## Kynureninase (KYNU), Sus scrofa

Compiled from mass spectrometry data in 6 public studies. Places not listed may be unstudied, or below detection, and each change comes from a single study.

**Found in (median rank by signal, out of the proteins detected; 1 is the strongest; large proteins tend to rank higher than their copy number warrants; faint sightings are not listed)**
- liver | no. 960 of 3700 (2 studies, 920 to 1000)
- lung | no. 2500 of 6100 (1 study)
- kidney | no. 1900 of 3300 (1 study)
- duodenum | no. 2100 of 3500 (1 study)
- pancreatic ductal organoids | no. 5200 of 8300 (1 study)